coq-3, Ubiquinone biosynthesis O-methyltransferase, mitochondrial in Caenorhabditis elegans

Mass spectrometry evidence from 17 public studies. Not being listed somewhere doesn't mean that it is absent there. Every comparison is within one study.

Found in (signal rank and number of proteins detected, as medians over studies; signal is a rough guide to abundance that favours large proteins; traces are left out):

• dauer larva; no. 1400 of 3100 (1 study)
• whole animal; no. 2100 of 5000 (3 studies, 1900 to 2500)
• larva; no. 1700 of 3300 (1 study)
• whole organism; no. 2100 of 4100 (6 studies, 1300 to 2600)
• whole body; no. 2800 of 5100 (4 studies, 2000 to 3100)
• young adult; no. 3000 of 4900 (1 study)

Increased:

• insoluble fraction of lysate from non-synchronized hsp-17 deletion Caenorhabditis elegans heated at 37 °C | added Sip1 vs no added chaperone | 3.4-fold (n=4)

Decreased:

• insoluble protein aggregates from Caenorhabditis elegans | day 6 vs day 0, wild type | 1.6-fold (n=3)

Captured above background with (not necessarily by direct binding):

• GFP-Trap pull-downs from Caenorhabditis elegans | GCN-1 pull-down vs N2 control | quantified only in GCN-1 IP (n=3)